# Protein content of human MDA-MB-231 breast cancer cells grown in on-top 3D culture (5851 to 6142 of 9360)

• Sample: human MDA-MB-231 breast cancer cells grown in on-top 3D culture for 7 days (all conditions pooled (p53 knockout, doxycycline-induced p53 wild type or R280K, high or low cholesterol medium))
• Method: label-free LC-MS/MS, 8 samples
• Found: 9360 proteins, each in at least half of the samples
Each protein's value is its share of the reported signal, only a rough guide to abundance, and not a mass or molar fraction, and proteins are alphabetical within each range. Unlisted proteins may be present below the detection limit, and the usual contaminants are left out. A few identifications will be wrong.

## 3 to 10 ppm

| Symbol | Description |
| --- | --- |
| AAR2 | Protein AAR2 homolog |
| ABHD13 | Protein ABHD13 |
| ACAD11 | Acyl-CoA dehydrogenase family member 11 |
| AFTPH | Aftiphilin |
| AGO3 | Protein argonaute-3 |
| AMDHD2 | N-acetylglucosamine-6-phosphate deacetylase |
| ANGEL2 | Protein angel homolog 2 |
| ANTXR1 | Anthrax toxin receptor 1 |
| AP4M1 | AP-4 complex subunit mu-1 |
| APH1B | Gamma-secretase subunit APH-1B |
| ARHGAP27 | Rho GTPase-activating protein 27 |
| ARHGEF6 | Rho guanine nucleotide exchange factor 6 |
| ARID5B | AT-rich interactive domain-containing protein 5B |
| ARRB2 | Beta-arrestin-2 |
| ATAD3B | ATPase family AAA domain-containing protein 3B |
| ATG13 | Autophagy-related protein 13 |
| ATP1A3 | Sodium/potassium-transporting ATPase subunit alpha-3 |
| ATRIP | ATR-interacting protein |
| AZI2 | 5-azacytidine-induced protein 2 |
| B3GLCT | Beta-1,3-glucosyltransferase |
| BBS2 | BBSome complex member BBS2 |
| BCAS3 | BCAS3 microtubule associated cell migration factor |
| BET1 | BET1 homolog |
| BICRA | BRD4-interacting chromatin-remodeling complex-associated protein |
| BIRC3 | Baculoviral IAP repeat-containing protein 3 |
| BRMS1L | Breast cancer metastasis-suppressor 1-like protein |
| BRPF1 | Peregrin |
| BTF3L4 | Transcription factor BTF3 homolog 4 |
| BTN3A1 | Butyrophilin subfamily 3 member A1 |
| BTN3A3 | Butyrophilin subfamily 3 member A3 |
| C2orf69 | Mitochondrial protein C2orf69 |
| C6orf89 | Bombesin receptor-activated protein C6orf89 |
| CABIN1 | Calcineurin-binding protein cabin-1 |
| CACUL1 | CDK2-associated and cullin domain-containing protein 1 |
| CAMK1 | Calcium/calmodulin-dependent protein kinase type 1 |
| CARD6 | Caspase recruitment domain-containing protein 6 |
| CCDC61 | Centrosomal protein CCDC61 |
| CCDC9B | Coiled-coil domain-containing protein 9B |
| CCNB1 | G2/mitotic-specific cyclin-B1 |
| CCNB2 | G2/mitotic-specific cyclin-B2 |
| CDC25C | M-phase inducer phosphatase 3 |
| CDC26 | Anaphase-promoting complex subunit CDC26 |
| CDCA3 | Cell division cycle-associated protein 3 |
| CDCA5 | Sororin |
| CDK2AP1 | Cyclin-dependent kinase 2-associated protein 1 |
| CENPM | Centromere protein M |
| CERCAM | Inactive glycosyltransferase 25 family member 3 |
| CETN3 | Centrin-3 |
| CFAP298 | Cilia- and flagella-associated protein 298 |
| CHD3 | Chromodomain-helicase-DNA-binding protein 3 |
| CHST11 | Carbohydrate sulfotransferase 11 |
| CIAO3 | Cytosolic iron-sulfur assembly component 3 |
| CKAP2L | Cytoskeleton-associated protein 2-like |
| CLK4 | Dual specificity protein kinase CLK4 |
| CLSPN | Claspin |
| CNNM4 | Metal transporter CNNM4 |
| CNOT8 | CCR4-NOT transcription complex subunit 8 |
| CNTNAP1 | Contactin-associated protein 1 |
| CNTNAP3 | Contactin-associated protein-like 3 |
| COL5A1 | Collagen alpha-1(V) chain |
| COLGALT2 | Procollagen galactosyltransferase 2 |
| COQ4 | Ubiquinone biosynthesis protein COQ4 homolog, mitochondrial |
| COQ9 | Ubiquinone biosynthesis protein COQ9, mitochondrial |
| COX19 | Cytochrome c oxidase assembly protein COX19 |
| CRACDL | CRACD-like protein |
| CRIPT | Cysteine-rich PDZ-binding protein |
| CRYM | Ketimine reductase mu-crystallin |
| CSNK1E | Casein kinase I isoform epsilon |
| CYB5R4 | Cytochrome b5 reductase 4 |
| CYP2S1 | Cytochrome P450 2S1 |
| DDHD1 | Phospholipase DDHD1 |
| DENND1A | DENN domain-containing protein 1A |
| DGAT2 | Diacylglycerol O-acyltransferase 2 |
| DGKZ | Diacylglycerol kinase zeta |
| DHX40 | Probable ATP-dependent RNA helicase DHX40 |
| DIP2A | Disco-interacting protein 2 homolog A |
| DNAJB2 | DnaJ homolog subfamily B member 2 |
| DNAJC21 | DnaJ homolog subfamily C member 21 |
| DNM3 | Dynamin-3 |
| DPCD | Protein DPCD |
| DSCC1 | Sister chromatid cohesion protein DCC1 |
| DUSP11 | RNA/RNP complex-1-interacting phosphatase |
| DVL3 | Segment polarity protein dishevelled homolog DVL-3 |
| EAPP | E2F-associated phosphoprotein |
| EIF4EBP2 | Eukaryotic translation initiation factor 4E-binding protein 2 |
| EP300 | Histone acetyltransferase p300 |
| EPN3 | Epsin-3 |
| EPX | Eosinophil peroxidase |
| ESS2 | Splicing factor ESS-2 homolog |
| FAM20C | Extracellular serine/threonine protein kinase FAM20C |
| FAS | Tumor necrosis factor receptor superfamily member 6 |
| FBXL20 | F-box/LRR-repeat protein 20 |
| FBXO45 | F-box/SPRY domain-containing protein 1 |
| FEM1B | Protein fem-1 homolog B |
| FER | Tyrosine-protein kinase Fer |
| FERMT1 | Fermitin family homolog 1 |
| FHOD3 | FH1/FH2 domain-containing protein 3 |
| FPGS | Folylpolyglutamate synthase, mitochondrial |
| FRMD4A | FERM domain-containing protein 4A |
| FRMD5 | FERM domain-containing protein 5 |
| FSAF1 | 40S small subunit processome assembly factor 1 |
| FZD1 | Frizzled-1 |
| GCNT2 | N-acetyllactosaminide beta-1,6-N-acetylglucosaminyl-transferase |
| GIGYF1 | GRB10-interacting GYF protein 1 |
| GLIPR1 | Glioma pathogenesis-related protein 1 |
| GORAB | RAB6-interacting golgin |
| GPCPD1 | Glycerophosphocholine phosphodiesterase GPCPD1 |
| GRPEL2 | GrpE protein homolog 2, mitochondrial |
| GSTT2 | Glutathione S-transferase theta-2 |
| GYG1 | Glycogenin-1 |
| HABP4 | Intracellular hyaluronan-binding protein 4 |
| HACD2 | Very-long-chain (3R)-3-hydroxyacyl-CoA dehydratase 2 |
| HAUS2 | HAUS augmin-like complex subunit 2 |
| HDDC3 | Guanosine-3',5'-bis(diphosphate) 3'-pyrophosphohydrolase MESH1 |
| HDGFL3 | Hepatoma-derived growth factor-related protein 3 |
| HDHD2 | Haloacid dehalogenase-like hydrolase domain-containing protein 2 |
| HGSNAT | Heparan-alpha-glucosaminide N-acetyltransferase |
| HINT3 | Adenosine 5'-monophosphoramidase HINT3 |
| HIVEP1 | Zinc finger protein 40 |
| HMGN1 | Non-histone chromosomal protein HMG-14 |
| HMGXB4 | HMG domain-containing protein 4 |
| HOMER3 | Homer protein homolog 3 |
| HSP90AA2P | Heat shock protein HSP 90-alpha A2 |
| HTRA3 | Serine protease HTRA3 |
| IFRD2 | Interferon-related developmental regulator 2 |
| IFT81 | Intraflagellar transport protein 81 homolog |
| INSR | Insulin receptor |
| ITPKC | Inositol-trisphosphate 3-kinase C |
| KANSL3 | KAT8 regulatory NSL complex subunit 3 |
| KBTBD2 | Kelch repeat and BTB domain-containing protein 2 |
| KCTD10 | BTB/POZ domain-containing adapter for CUL3-mediated RhoA degradation protein 3 |
| KCTD9 | BTB/POZ domain-containing protein KCTD9 |
| KDELR2 | ER lumen protein-retaining receptor 2 |
| KDM2B | Lysine-specific demethylase 2B |
| KDM5B | Lysine-specific demethylase 5B |
| KIAA1143 | Uncharacterized protein KIAA1143 |
| KLF16 | Krueppel-like factor 16 |
| KLHDC4 | Kelch domain-containing protein 4 |
| KLHL4 | Kelch-like protein 4 |
| KNL1 | Outer kinetochore KNL1 complex subunit KNL1 |
| KTI12 | Protein KTI12 homolog |
| LIN54 | Protein lin-54 homolog |
| LMBRD1 | Lysosomal cobalamin transport escort protein LMBD1 |
| LRATD2 | Protein LRATD2 |
| LRP12 | Low-density lipoprotein receptor-related protein 12 |
| MAD2L1BP | MAD2L1-binding protein |
| MAD2L2 | Mitotic spindle assembly checkpoint protein MAD2B |
| MALSU1 | Mitochondrial assembly of ribosomal large subunit protein 1 |
| MANBA | Beta-mannosidase |
| MAPRE2 | Microtubule-associated protein RP/EB family member 2 |
| MAPT | Microtubule-associated protein tau |
| MBIP | MAP3K12-binding inhibitory protein 1 |
| MBLAC1 | Metallo-beta-lactamase domain-containing protein 1 |
| MCRS1 | Microspherule protein 1 |
| MCUR1 | Mitochondrial calcium uniporter regulator 1 |
| MED10 | Mediator of RNA polymerase II transcription subunit 10 |
| MED22 | Mediator of RNA polymerase II transcription subunit 22 |
| METTL15 | 12S rRNA N(4)-cytidine methyltransferase METTL15 |
| MFSD1 | Lysosomal dipeptide transporter MFSD1 |
| MINDY1 | Ubiquitin carboxyl-terminal hydrolase MINDY-1 |
| MINDY3 | Ubiquitin carboxyl-terminal hydrolase MINDY-3 |
| MRGBP | MRG/MORF4L-binding protein |
| MTBP | Mdm2-binding protein |
| MTMR9 | Myotubularin-related protein 9 |
| MTNAP1 | Mitochondrial nucleoid-associated protein 1 |
| N4BP1 | NEDD4-binding protein 1 |
| NADK | NAD kinase |
| NAF1 | H/ACA ribonucleoprotein complex non-core subunit NAF1 |
| NCS1 | Neuronal calcium sensor 1 |
| NFIX | Nuclear factor 1 X-type |
| NGRN | Neugrin |
| NLRP1 | NACHT, LRR and PYD domains-containing protein 1 |
| NOPCHAP1 | NOP protein chaperone 1 |
| NTAN1 | Protein N-terminal asparagine amidohydrolase |
| NUDT8 | Mitochondrial coenzyme A diphosphatase NUDT8 |
| NUS1 | Dehydrodolichyl diphosphate synthase complex subunit NUS1 |
| ORC1 | Origin recognition complex subunit 1 |
| OSTM1 | Osteopetrosis-associated transmembrane protein 1 |
| PARP10 | Protein mono-ADP-ribosyltransferase PARP10 |
| PDCD2 | Programmed cell death protein 2 |
| PDCD7 | Programmed cell death protein 7 |
| PDGFC | Platelet-derived growth factor C |
| PDK4 | [Pyruvate dehydrogenase (acetyl-transferring)] kinase isozyme 4, mitochondrial |
| PHF12 | PHD finger protein 12 |
| PHF19 | PHD finger protein 19 |
| PIAS2 | E3 SUMO-protein ligase PIAS2 |
| PIGO | GPI ethanolamine phosphate transferase 3, catalytic subunit |
| PKD2 | Polycystin-2 |
| PLD2 | Phospholipase D2 |
| PLPP3 | Phospholipid phosphatase 3 |
| PNISR | Arginine/serine-rich protein PNISR |
| PNPLA2 | Patatin-like phospholipase domain-containing protein 2 |
| POLR3K | DNA-directed RNA polymerase III subunit RPC10 |
| POP5 | Ribonuclease P/MRP protein subunit POP5 |
| POT1 | Protection of telomeres protein 1 |
| POU2F1 | POU domain, class 2, transcription factor 1 |
| PPP1R11 | E3 ubiquitin-protein ligase PPP1R11 |
| PPP1R37 | Protein phosphatase 1 regulatory subunit 37 |
| PREPL | Prolyl endopeptidase-like |
| PRKRIP1 | PRKR-interacting protein 1 |
| PRMT7 | Protein arginine N-methyltransferase 7 |
| PSEN1 | Presenilin-1 |
| PSMG4 | Proteasome assembly chaperone 4 |
| PTGS2 | Prostaglandin G/H synthase 2 |
| PTK6 | Protein-tyrosine kinase 6 |
| RAB2B | Ras-related protein Rab-2B |
| RBIS | Ribosomal biogenesis factor |
| RELB | Transcription factor RelB |
| RFT1 | Man(5)GlcNAc(2)-PP-dolichol translocation protein RFT1 |
| RFX5 | DNA-binding protein RFX5 |
| RHOD | Rho-related GTP-binding protein RhoD |
| RHPN2 | Rhophilin-2 |
| RNF13 | E3 ubiquitin-protein ligase RNF13 |
| RP9 | Retinitis pigmentosa 9 protein |
| RPE | Ribulose-phosphate 3-epimerase |
| RPS6KA6 | Ribosomal protein S6 kinase alpha-6 |
| RPS6KC1 | Ribosomal protein S6 kinase delta-1 |
| RPUSD3 | Mitochondrial mRNA pseudouridine synthase RPUSD3 |
| RSBN1L | Lysine-specific demethylase RSBN1L |
| RUBCN | Run domain Beclin-1-interacting and cysteine-rich domain-containing protein |
| SAC3D1 | SAC3 domain-containing protein 1 |
| SCAI | Protein SCAI |
| SCNN1A | Epithelial sodium channel subunit alpha |
| SELENON | Selenoprotein N |
| SEMA3B | Semaphorin-3B |
| SERPINF1 | Pigment epithelium-derived factor |
| SF3B5 | Splicing factor 3B subunit 5 |
| SFT2D3 | Vesicle transport protein SFT2C |
| SGF29 | SAGA-associated factor 29 |
| SGSM1 | Small G protein signaling modulator 1 |
| SGSM2 | Small G protein signaling modulator 2 |
| SH3PXD2B | SH3 and PX domain-containing protein 2B |
| SHARPIN | Sharpin |
| SKI | Ski oncogene |
| SLC11A2 | Natural resistance-associated macrophage protein 2 |
| SLC15A4 | Solute carrier family 15 member 4 |
| SLC27A3 | Long-chain fatty acid transport protein 3 |
| SLC35C1 | GDP-fucose transporter 1 |
| SLC39A11 | Zinc transporter ZIP11 |
| SMAD2 | Mothers against decapentaplegic homolog 2 |
| SMAP2 | Stromal membrane-associated protein 2 |
| SMARCD3 | SWI/SNF-related matrix-associated actin-dependent regulator of chromatin subfamily D member 3 |
| SMG5 | Nonsense-mediated mRNA decay factor SMG5 |
| SMPD2 | Sphingomyelin phosphodiesterase 2 |
| SNAP47 | Synaptosomal-associated protein 47 |
| SNX25 | Sorting nexin-25 |
| SP110 | Sp110 nuclear body protein |
| SPDL1 | Protein Spindly |
| SRF | Serum response factor |
| STAP2 | Signal-transducing adaptor protein 2 |
| STARD3 | StAR-related lipid transfer protein 3 |
| STK11 | Serine/threonine-protein kinase STK11 |
| TAF9B | Transcription initiation factor TFIID subunit 9B |
| TBC1D25 | TBC1 domain family member 25 |
| TBXAS1 | Thromboxane-A synthase |
| TDP2 | Tyrosyl-DNA phosphodiesterase 2 |
| TEC | Tyrosine-protein kinase Tec |
| TGS1 | Trimethylguanosine synthase |
| THBD | Thrombomodulin |
| TLK2 | Serine/threonine-protein kinase tousled-like 2 |
| TMED3 | Transmembrane emp24 domain-containing protein 3 |
| TMEM101 | Transmembrane protein 101 |
| TMEM104 | Transmembrane protein 104 |
| TMEM184C | Transmembrane protein 184C |
| TMEM38B | Trimeric intracellular cation channel type B |
| TMEM67 | Meckelin |
| TMEM9 | Proton-transporting V-type ATPase complex assembly regulator TMEM9 |
| TRAF6 | TNF receptor-associated factor 6 |
| TRERF1 | Transcriptional-regulating factor 1 |
| TRIM39 | E3 ubiquitin-protein ligase TRIM39 |
| TSC1 | Hamartin |
| TSC22D3 | TSC22 domain family protein 3 |
| TSPYL1 | Testis-specific Y-encoded-like protein 1 |
| TSSC4 | U5 small nuclear ribonucleoprotein TSSC4 |
| TTC7B | Tetratricopeptide repeat protein 7B |
| UBE2H | Ubiquitin-conjugating enzyme E2 H |
| UBE3B | Ubiquitin-protein ligase E3B |
| UBL7 | Ubiquitin-like protein 7 |
| UNC119B | Protein unc-119 homolog B |
| VAMP2 | Vesicle-associated membrane protein 2 |
| WRAP53 | Telomerase Cajal body protein 1 |
| XYLB | Xylulose kinase |
| ZBTB1 | Zinc finger and BTB domain-containing protein 1 |
| ZBTB10 | Zinc finger and BTB domain-containing protein 10 |
| ZBTB2 | Zinc finger and BTB domain-containing protein 2 |
| ZCRB1 | Zinc finger CCHC-type and RNA-binding motif-containing protein 1 |
| ZFAND3 | AN1-type zinc finger protein 3 |
| ZFYVE9 | Zinc finger FYVE domain-containing protein 9 |
| ZKSCAN1 | Zinc finger protein with KRAB and SCAN domains 1 |
| ZNF24 | Zinc finger protein 24 |
| ZNF629 | Zinc finger protein 629 |
| ZNF644 | Zinc finger protein 644 |